## Dolichyl-diphosphooligosaccharide--protein glycosyltransferase subunit dad-1 (dad-1), Caenorhabditis elegans

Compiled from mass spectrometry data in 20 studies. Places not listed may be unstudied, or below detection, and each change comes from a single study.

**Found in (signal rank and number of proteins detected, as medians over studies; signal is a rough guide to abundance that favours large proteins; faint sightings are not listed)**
• whole body [#1300 of 5200 (6 studies, 640 to 2500)]
• whole organism [#1200 of 4500 (5 studies, 960 to 2700)]
• L4 larva [#1200 of 3800 (2 studies, 960 to 1400)]
• young adult [#1100 of 3200 (2 studies, 660 to 1600)]
• larva [#1200 of 3300 (1 study)]
• adult worm [#1100 of 2100 (1 study)]
• intestine [#1200 of 2100 (1 study)]
• dauer larva [#1700 of 3100 (1 study)]
• whole animal [#2300 of 5500 (2 studies, 2200 to 2300)]
• gonad [#1600 of 2500 (1 study)]

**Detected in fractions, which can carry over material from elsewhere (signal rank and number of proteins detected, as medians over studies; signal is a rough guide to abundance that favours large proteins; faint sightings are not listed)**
• L4 larva, mitochondria [#610 of 5900 (1 study)]

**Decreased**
• added Sip1 vs no added chaperone [insoluble fraction of lysate from non-synchronized hsp-17 deletion Caenorhabditis elegans heated at 37 °C]: 3.3x (n=4)
• daf-2(e1370) vs wild type, both at day 15 of adulthood [whole adult C. elegans worms]: 1.5x (n=4)

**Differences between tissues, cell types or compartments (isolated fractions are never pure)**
• gonad vs intestine, single-worm tissue [Caenorhabditis elegans]: 2.4x lower (n=6)
• gonad vs intestine, tissue pooled from five worms [Caenorhabditis elegans]: 2.6x lower (n=4)
• gonad vs intestine [Caenorhabditis elegans]: 2.6x lower (n=3)